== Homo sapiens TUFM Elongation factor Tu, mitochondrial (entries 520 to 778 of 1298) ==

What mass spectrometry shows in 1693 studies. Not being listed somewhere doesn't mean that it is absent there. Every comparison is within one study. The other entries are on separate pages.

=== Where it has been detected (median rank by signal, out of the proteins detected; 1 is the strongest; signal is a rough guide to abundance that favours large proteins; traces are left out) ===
* SU-DIPGXIII cells	#180 of 2600 (1 study)
* A1847 cells	#240 of 4400 (1 study)
* COR-L24 cells	#330 of 8500 (1 study)
* pleura	#270 of 5500 (1 study)
* VL-17A cells	#280 of 6100 (1 study)
* NCH82 cells	#180 of 2600 (1 study)
* neural stem cell spheroids	#190 of 2600 (1 study)
* HPB-ALL cells	#210 of 3200 (1 study)
* Patu-T cells	#190 of 2800 (1 study)
* meibomian gland carcinoma cells	#220 of 3800 (1 study)
* skull bone marrow	#240 of 4300 (1 study)
* hepatic stellate cells	#290 of 6400 (1 study)
* bone marrow mesenchymal stromal cells	#250 of 4800 (2 studies, 240 to 270)
* HFFF2 cells (Homo sapiens with Human betaherpesvirus 5)	#300 of 6800 (1 study)
* jejunal enteroids	#300 of 6700 (1 study)
* MCF10A cells	#210 of 3400 (11 studies, middle half 160 to 260)
* K029A cells	#300 of 6600 (1 study)
* HFFF-TERT fibroblasts (Homo sapiens with human cytomegalovirus)	#280 of 5800 (1 study)
* tumor-associated macrophages	#250 of 4700 (2 studies, 240 to 260)
* endothelial colony forming cells	#340 of 8300 (1 study)
* iPSC-derived cortical neurons	#270 of 5500 (2 studies, 130 to 420)
* oral squamous cell carcinoma	#250 of 4600 (1 study)
* OE33 cells	#250 of 4600 (2 studies, 200 to 300)
* A-498 cells	#270 of 5300 (2 studies, 210 to 330)
* SiHa cells (Homo sapiens with Human papillomavirus type 16)	#230 of 3900 (1 study)
* Jurkat cells	#260 of 5000 (20 studies, middle half 200 to 390)
* left ventricle myocardium	#190 of 2700 (3 studies, 190 to 210)
* brown adipocytes	#210 of 3100 (1 study)
* HLE-B3 cells	#250 of 4600 (1 study)
* bronchial epithelial cells (Homo sapiens with Severe acute respiratory syndrome coronavirus 2)	#270 of 5400 (1 study)
* SEM cells	#340 of 8100 (1 study)
* cerebellum	#230 of 3700 (5 studies, 82 to 440)
* Merkel cell carcinoma xenograft tumor (Homo sapiens with Mus musculus)	#390 of 11000 (1 study)
* CFPAC-1 cells	#180 of 2200 (2 studies, 140 to 210)
* KBM-7 cells	#330 of 7500 (1 study)
* pancreatic tumor	#270 of 5100 (4 studies, 230 to 300)
* microglia	#320 of 7200 (1 study)
* choroid plexus organoids	#300 of 6300 (1 study)
* cerebral cortex	#260 of 4600 (6 studies, 100 to 3100)
* MO3.13 cells	#160 of 1800 (4 studies, 140 to 220)
* small intestine epithelium	#110 of 890 (1 study)
* HGEK-16 gingival keratinocytes (Homo sapiens with Aggregatibacter aphrophilus with Aggregatibacter actinomycetemcomitans)	#220 of 3300 (1 study)
* BJ fibroblasts	#190 of 2500 (1 study)
* olfactory mucosa	#220 of 3300 (1 study)
* SK-OV-3 cells	#220 of 3400 (6 studies, 120 to 330)
* MUTZ-3 cells	#250 of 4200 (1 study)
* iPSC-derived midbrain dopaminergic neurons	#320 of 6800 (2 studies, 180 to 450)
* paraganglioma	#230 of 3500 (1 study)
* UM-UC-3 cells	#250 of 4100 (2 studies, 130 to 360)
* iris	#200 of 2800 (1 study)
* telencephalic organoids	#300 of 5900 (1 study)
* dermal microvascular endothelial cells	#320 of 6700 (2 studies, 190 to 450)
* intracellular in epithelial cells (Pseudomonas aeruginosa with Homo sapiens)	#250 of 4200 (1 study)
* HFFF-TERT fibroblasts	#320 of 6900 (2 studies, 290 to 360)
* umbilical cord blood	#180 of 2200 (1 study)
* metastatic pancreatic ductal adenocarcinoma tumor	#330 of 7000 (1 study)
* lung airway cells	#150 of 1500 (1 study)
* MelJuSo cells	#280 of 5000 (2 studies, 68 to 490)
* bronchial epithelial cells (Homo sapiens with Severe acute respiratory syndrome-related coronavirus)	#290 of 5400 (1 study)
* iPSC-derived podocytes	#230 of 3400 (1 study)
* cancer-associated fibroblasts	#320 of 6700 (2 studies, 240 to 400)
* germinal vesicle oocytes	#310 of 6000 (1 study)
* SQ20B cells	#220 of 3200 (1 study)
* Huh1 cells	#300 of 5900 (2 studies)
* aortic endothelial cells	#310 of 6100 (2 studies, 170 to 450)
* thyroid	#180 of 1900 (3 studies, 130 to 320)
* gastric tumor tissue immune cells	#160 of 1600 (1 study)
* KARPAS-45 cells	#230 of 3400 (1 study)
* LPS141 cells	#330 of 6600 (1 study)
* jejunal mucosa	#320 of 6400 (1 study)
* keratinocytes	#260 of 4100 (6 studies, 100 to 360)
* head and neck squamous cell carcinoma tumor	#380 of 9200 (1 study)
* monocyte-derived dendritic cells	#190 of 2100 (1 study)
* parietal cortex	#250 of 3700 (1 study)
* hepatocytes	#240 of 3500 (7 studies, 160 to 390)
* bronchial epithelial cells	#250 of 3700 (3 studies, 150 to 280)
* iPS cells	#240 of 3400 (5 studies, 170 to 280)
* QH cells	#240 of 3500 (1 study)
* BT-549 cells	#320 of 5900 (4 studies, 230 to 420)
* ChiPS4 cells	#260 of 3900 (1 study)
* HGEK-16 gingival keratinocytes	#230 of 3100 (1 study)
* 2-cell embryo	#320 of 6100 (1 study)
* MRC-5 cells (Homo sapiens with Simian adenovirus Y25 with Severe acute respiratory syndrome coronavirus 2)	#320 of 5900 (1 study)
* brainstem organoids	#230 of 3000 (1 study)
* HFFF-TERT fibroblasts (Homo sapiens with Vaccinia virus)	#350 of 6900 (2 studies, 330 to 370)
* GP2d cells	#330 of 6200 (1 study)
* DAOY cells	#320 of 5900 (2 studies, 240 to 410)
* hTERT RPE-1 cells	#360 of 7100 (3 studies, 240 to 660)
* monocyte-derived mature dendritic cells (Homo sapiens with Human alphaherpesvirus 2)	#260 of 3900 (1 study)
* stool	#82 of 370 (1 study)
* macrophages	#260 of 3600 (2 studies, 150 to 370)
* Tig120 fibroblasts	#250 of 3500 (1 study)
* monocyte-derived macrophages	#250 of 3400 (11 studies, middle half 240 to 280)
* B cells	#230 of 2900 (3 studies, 150 to 290)
* kidney organoids	#270 of 3800 (2 studies, 160 to 380)
* chorionic villi	#150 of 1100 (2 studies, 94 to 200)
* occipital cortex	#270 of 3800 (1 study)
* SeAx cells	#260 of 3500 (1 study)
* epithelial cells	#230 of 2900 (1 study)
* KGN cells	#280 of 4100 (3 studies, 180 to 300)
* mesenchymal stem cells	#310 of 4800 (4 studies, 200 to 460)
* intrahepatic cholangiocarcinoma cell lines	#230 of 2700 (1 study)
* LN-229 cells	#200 of 2000 (2 studies, 140 to 250)
* SK-N-BE(2)-C cells	#300 of 4700 (1 study)
* HD-MB03 cells	#290 of 4300 (2 studies, 190 to 400)
* cultured breast cell line	#370 of 6900 (1 study)
* liver	#300 of 4700 (20 studies, middle half 190 to 430)
* pancreatic stroma	#200 of 2000 (1 study)
* pancreatic β-like cell spheroids	#220 of 2400 (1 study)
* glioma stem cells	#370 of 7000 (3 studies, 68 to 380)
* bone marrow mesenchymal stem cells	#280 of 4000 (3 studies, 280 to 420)
* blastocyst	#340 of 5800 (1 study)
* DU145 cells	#350 of 6200 (2 studies, 310 to 390)
* RPTEC/TERT1 cells	#260 of 3300 (2 studies)
* PANC-1 and stellate cell co-culture	#210 of 2200 (1 study)
* neurons	#340 of 5800 (1 study)
* HEL cells	#330 of 5500 (1 study)
* MDA-MB-436 cells	#180 of 1600 (1 study)
* myotubes	#230 of 2500 (3 studies, 130 to 400)
* proximal colon	#180 of 1600 (1 study)
* cortical neurons	#210 of 2200 (1 study)
* SK-HEP-1 cells	#270 of 3600 (1 study)
* epidermis of skin equivalent	#280 of 3700 (1 study)
* skeletal muscle fibers	#210 of 2200 (7 studies, 130 to 280)
* cerebral organoids	#340 of 5400 (9 studies, middle half 210 to 360)
* HPAC cells	#220 of 2400 (3 studies, 190 to 410)
* A549-ACE2 cells (Homo sapiens with Severe acute respiratory syndrome-related coronavirus)	#350 of 5700 (1 study)
* feces (microbial community with Homo sapiens)	#61 of 180 (3 studies, 29 to 83)
* skull	#300 of 4200 (2 studies, 250 to 350)
* ovarian clear cell carcinoma cells	#360 of 6100 (1 study)
* Burkitt lymphoma tumor	#320 of 4900 (1 study)
* pancreatic stellate cells	#240 of 2600 (2 studies, 200 to 270)
* CCRF-CEM cells	#280 of 3600 (1 study)
* BT-474 cells	#360 of 5800 (4 studies, 150 to 590)
* MDA-MB-231 cells	#300 of 4100 (40 studies, middle half 210 to 470)
* brain parenchyma	#110 of 570 (1 study)
* HMEC-1 cells	#270 of 3300 (1 study)
* diffuse intrinsic pontine glioma cells	#240 of 2600 (1 study)
* trophectoderm stem cells	#260 of 3000 (1 study)
* skeletal muscle	#220 of 2100 (17 studies, middle half 190 to 260)
* brain endothelial cells	#430 of 8500 (1 study)
* T cells	#290 of 3700 (7 studies, 120 to 730)
* esophagus	#250 of 2800 (6 studies, 170 to 420)
* hepatocyte spheroids	#270 of 3200 (3 studies, 220 to 360)
* HGEK-16 gingival keratinocytes (Homo sapiens with Aggregatibacter aphrophilus)	#270 of 3300 (1 study)
* dental calculus	#32 of 46 (1 study)
* triple-negative breast cancer cells	#230 of 2300 (1 study)
* bone marrow reticulocytes	#200 of 1700 (1 study)
* luminal progenitor cells	#360 of 5800 (1 study)
* prostate tumor xenograft	#180 of 1500 (1 study)
* RPE1 cells	#260 of 3000 (6 studies, 110 to 380)
* ARPE-19 cells	#390 of 6600 (2 studies, 300 to 470)
* NIH:OVCAR-3 cells	#330 of 4900 (1 study)
* RC-K8 cells	#420 of 7800 (1 study)
* lung endothelial cells	#440 of 8500 (1 study)
* breast lobules	#140 of 900 (1 study)
* B-ALL cells	#200 of 1800 (1 study)
* double-positive cells	#360 of 5800 (1 study)
* teratoma	#280 of 3400 (1 study)
* aortic smooth muscle cells	#350 of 5300 (1 study)
* muscle-tendon tissue	#260 of 3000 (1 study)
* kidney endothelial cells	#450 of 8500 (1 study)
* HGEK-16 gingival keratinocytes (Homo sapiens with Aggregatibacter actinomycetemcomitans)	#280 of 3300 (1 study)
* cardiac endothelial cells	#440 of 8400 (1 study)
* monocytes	#260 of 2900 (4 studies, 120 to 280)
* OSU-CLL cells	#140 of 840 (1 study)
* iPSC-derived midbrain progenitor cells	#400 of 6700 (1 study)
* CD8+ T cell clones	#260 of 2800 (1 study)
* ACH-3P cells	#250 of 2600 (1 study)
* terminal ileum	#190 of 1500 (1 study)
* blood outgrowth endothelial cells	#450 of 8300 (1 study)
* LN-18 cells	#230 of 2300 (1 study)
* distal colon	#200 of 1600 (1 study)
* lung alveoli	#200 of 1700 (1 study)
* pancreatic ductal adenocarcinoma cells	#190 of 1400 (1 study)
* adipose-derived stem cells	#280 of 3100 (1 study)
* alveoli	#190 of 1400 (1 study)
* liver endothelial cells	#460 of 8400 (1 study)
* breast	#240 of 2300 (6 studies, 190 to 530)
* H226 cells	#280 of 3100 (1 study)
* ES-2 cells	#350 of 4800 (1 study)
* skin fibroblasts	#320 of 4100 (9 studies, middle half 270 to 360)
* MOLT-16 cells	#300 of 3400 (1 study)
* MKL-1 cells (Homo sapiens with Merkel cell polyomavirus)	#320 of 3900 (1 study)
* internal thoracic artery endothelial cells	#280 of 3000 (1 study)
* dental pulp stem cells	#340 of 4400 (1 study)
* prostate	#260 of 2500 (5 studies, 140 to 510)
* tonsil	#310 of 3600 (2 studies, 250 to 360)
* Huh-7 Lunet cells	#270 of 2700 (1 study)
* HSB-2 cells	#300 of 3300 (1 study)
* vertebra	#390 of 5700 (1 study)
* IMR-32 cells	#290 of 3200 (1 study)
* bone marrow stromal stem cells	#320 of 3700 (1 study)
* SK-MEL-239 cells	#360 of 4700 (1 study)
* lung	#290 of 3100 (11 studies, middle half 190 to 310)
* ALL-SIL cells	#300 of 3300 (1 study)
* SW1990 cells	#440 of 7000 (1 study)
* VCaP cells	#420 of 6300 (2 studies, 270 to 570)
* OMM2.5 cells	#310 of 3400 (1 study)
* Caki-1 cells	#250 of 2200 (3 studies, 240 to 300)
* organotypic epidermis	#440 of 6700 (1 study)
* QBI-293 cells	#440 of 7000 (1 study)
* vertebral bone	#100 of 360 (1 study)
* motor cortex	#300 of 3000 (1 study)
* HFE cells	#220 of 1700 (1 study)
* adipose tissue mast cells	#290 of 3000 (1 study)
* liver microtissues	#200 of 1300 (1 study)
* urinary bladder	#300 of 3100 (2 studies, 140 to 460)
* IMR-90 cells	#470 of 7500 (1 study)
* H1792 cells	#290 of 2900 (1 study)
* embryoid bodies	#460 of 7200 (1 study)
* H9 embryonic stem cells	#370 of 4600 (1 study)
* HFFF2 cells	#450 of 6700 (1 study)
* skin organoid epidermis	#460 of 7100 (1 study)
* decidua	#240 of 1900 (1 study)
* MCF7-TR cells	#200 of 1300 (1 study)
* NCI-H1568 cells	#470 of 7200 (1 study)
* monocyte-derived mature dendritic cells	#350 of 3900 (1 study)
* P12-ICHIKAWA cells	#320 of 3300 (1 study)
* skin mast cells	#300 of 2900 (1 study)
* brain organoids (Homo sapiens with Oropouche virus)	#400 of 5200 (1 study)
* hematopoietic stem cells	#330 of 3500 (1 study)
* HFF-1 cells	#390 of 4700 (4 studies, 240 to 420)
* LOUCY cells	#340 of 3600 (1 study)
* EBC-1 cells	#400 of 5000 (2 studies, 360 to 440)
* sputum	#270 of 2200 (2 studies, 230 to 300)
* ventricular zone	#290 of 2600 (1 study)
* SUP-T1 cells	#300 of 2700 (2 studies, 270 to 320)
* Caki-2 cells	#260 of 2100 (2 studies, 240 to 280)
* duodenum	#210 of 1300 (2 studies, 200 to 220)
* cartilage chondrocytes	#320 of 3100 (1 study)
* temporal lobe	#350 of 3800 (1 study)
* retina	#370 of 4100 (2 studies, 240 to 500)
* skeletal muscle myotubes	#340 of 3400 (2 studies, 280 to 410)
* CHME3 cells	#360 of 3800 (1 study)
* intervertebral disc (Homo sapiens with Mycobacterium tuberculosis)	#220 of 1400 (1 study)
* olfactory neuroepithelial cells	#320 of 2900 (1 study)
* neuroblastoma cells	#300 of 2700 (2 studies, 120 to 490)
* osteoblasts	#500 of 7100 (1 study)
* monocyte-derived mature dendritic cells (Homo sapiens with Human alphaherpesvirus 1)	#370 of 3900 (1 study)
* endometrial organoids	#190 of 1100 (1 study)
* podocytes	#310 of 2700 (2 studies, 190 to 420)
* frontal lobe	#320 of 3000 (1 study)
* BJ-5ta cells	#480 of 6400 (1 study)
* pheochromocytoma cells	#360 of 3600 (1 study)
* frontal cortex	#370 of 3700 (5 studies, 170 to 1100)
* cardiac fibroblasts	#340 of 3200 (2 studies, 280 to 410)
* brain capillary	#120 of 390 (1 study)
* synovial fibroblasts	#390 of 4100 (2 studies, 250 to 530)
* iPSC-derived cardiomyocyte differentiation culture	#400 of 4400 (1 study)
* myoblasts	#320 of 2700 (2 studies, 200 to 440)
* RERF-LC-KJ cells	#350 of 3300 (1 study)
* NCI-H1650 cells	#360 of 3300 (1 study)
* testicular peritubular cells	#310 of 2600 (2 studies)
* nasal mucosa	#300 of 2400 (2 studies, 240 to 370)
* type 1 skeletal muscle fibers	#270 of 1900 (1 study)
* 3D bone model	#360 of 3300 (1 study)
* fibroblasts (Homo sapiens with Murine respirovirus)	#530 of 7300 (1 study)
* anterior lens capsule	#460 of 5500 (1 study)